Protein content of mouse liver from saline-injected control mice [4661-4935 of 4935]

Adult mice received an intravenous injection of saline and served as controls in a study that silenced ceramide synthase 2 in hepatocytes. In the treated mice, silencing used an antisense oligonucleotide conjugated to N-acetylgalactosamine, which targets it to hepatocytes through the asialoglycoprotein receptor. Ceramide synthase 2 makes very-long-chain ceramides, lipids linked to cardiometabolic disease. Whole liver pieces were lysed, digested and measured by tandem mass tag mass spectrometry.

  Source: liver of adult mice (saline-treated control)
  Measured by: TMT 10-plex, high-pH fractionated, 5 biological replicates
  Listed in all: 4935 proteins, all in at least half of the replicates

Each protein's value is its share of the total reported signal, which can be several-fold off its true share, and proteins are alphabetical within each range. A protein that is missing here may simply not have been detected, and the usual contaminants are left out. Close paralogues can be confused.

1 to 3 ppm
  Adgre5
  Apobr
  App
  Arhgap21
  Arhgef5
  Arid1a
  Arsg
  Atg2b
  Atp2b2
  Atp6ap2
  Atrx
  Baiap2l1
  Bloc1s5
  Camp
  Ccpg1
  Cdc23
  Cdk13
  Chia
  Clock
  Colec11
  Crbn
  Crnkl1
  Cxcl12
  Cyth1/Cyth3/Cyth2
  Dbn1
  Dcun1d2
  Ddhd2
  Ddx41
  Ddx47
  Ddx56
  Derpc
  Dgkz
  Dlg3
  Dmtn
  Dnm3
  Dock8
  Dqx1
  Dym
  Ehbp1
  Eipr1
  Endod1
  Epb41l3
  Epn2
  Eps8
  Epx
  Eral1
  Esr1
  Evl
  Exoc6b
  Fbxo30
  Fndc3b
  Focad
  Galnt1
  Gba2
  Gfap
  Gfod2/Gfod1
  Gipc1
  Gpatch8
  Gpn1
  Gprc5c
  Gpx7
  Grtp1
  Gtpbp10
  Gtpbp8
  Hdac8
  Heatr6
  Hif1an
  Hspbp1
  Ifi211
  Ikbkb
  Ikbkg
  Inpp5d
  Ints15
  Ints4
  Ipo8
  Irf2bpl
  Itfg2
  Kif3b
  Klhl9/Klhl13
  Kptn
  Kras
  Lamtor2
  Lemd2
  Lin7c
  Lmf2
  Lpin2
  Lpxn
  Lsm3
  Lyar
  Mad1l1
  Man1a2
  Mars2
  Masp2
  Mblac1
  Med23
  Med24
  Mertk
  Mical2
  Micu1
  Minpp1
  Morf4l1
  Msh6
  Mtmr6
  Mto1
  Mybpc2
  Myo19
  Myo7a
  Naa30
  Naaa
  Naip2
  Nckap1l
  Ndel1
  Necap2
  Ngrn
  Nifk
  Nop10
  Nubp1
  Nup58
  Ogn
  Orai1
  Orm2
  Otud7b
  Pacs2
  Pi4k2b
  Pnpla6
  Postn
  Ppp1r18
  Ppwd1
  Prepl
  Prkci/Prkcz
  Psmg3
  Ptbp2
  Pum3
  Pycr2
  UPF0489 protein C5orf22 homolog (Q8BGC1)
  UPF0449 protein C19orf25 homolog (Q9D7E4)
  Qtrt1
  Rab31
  Ralgapb
  Rassf8
  Rb1cc1
  Rgs10
  Rhpn2
  Ric8a
  Rnf135
  rp9
  Rpf2
  Rps19bp1
  Saal1
  Sash1
  Scaf8
  Scap
  Sdc2
  Secisbp2l
  Serpina1e
  Shroom2
  Sipa1
  Slc35e1
  Slc39a11
  Slc44a1
  Slc9a9
  Slco2a1
  Slu7
  Smarcc1
  Smc2
  Smg9
  Snx14
  Sox5/Sox6
  Sphk2
  Spns1
  Ssna1
  Stard13
  Strn4
  Sun2
  Taok1
  Tax1bp1
  Tbc1d22a
  Timm10b
  Tmem120a
  Tmem134
  Top1mt
  Trpc4ap
  Tsc1
  Tsen34
  Tsr1
  Tssc4
  Ttc19
  Tubgcp3
  Tyw5
  Ube2j2
  Ube2z
  Ubr1
  Unc119b
  Uri1
  Utp3
  Vezt
  Wdr46
  Wdr7
  Yif1a
  Zc3h13
  Zc3h4
  Zer1
  Zfpl1
  Znf622

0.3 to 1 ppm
  Abi1
  Ankrd13a/Ankrd13d
  Ankrd49
  Avl9
  Bop1
  Camsap2
  Ccnt2
  Cdadc1
  Cdc42ep1
  Creb3l3
  Ddx51
  Dhps
  Dhrsx
  Elmo2
  Ercc2
  Esf1
  Exosc3
  Golm1
  Grpel2
  Gtf2a1
  Gtf2e1
  Homer1
  Ints7
  Itga3
  Lamb2
  Lig1
  Mak16
  Mapk8
  Mark2
  Mon1a
  Mta1
  Nbr1
  Nelfa
  Nelfe
  Nfx1
  Ngdn
  Ormdl3
  Pard6b
  Parvb
  Plcd1
  Plin5
  Pou2f1/Pou2f3/Pou2f2
  Ppie
  Ppil4
  Prpf18
  Ptgis
  R3hcc1
  Rprd2
  Selenoh
  Smcr8
  Tab1
  Tacc2
  Tanc1
  Tent4b
  Tex10
  Themis2
  Tmcc3
  Tmem168
  Tmem176b
  Trappc9
  Trim21
  Ube2f/Ube2fb
  Upp2
  Urgcp
  Utp14a
  Zc3hc1

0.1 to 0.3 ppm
  Bcar3
  Lmbrd2
  Usf1/Usf2
  Wdr6
  Znf830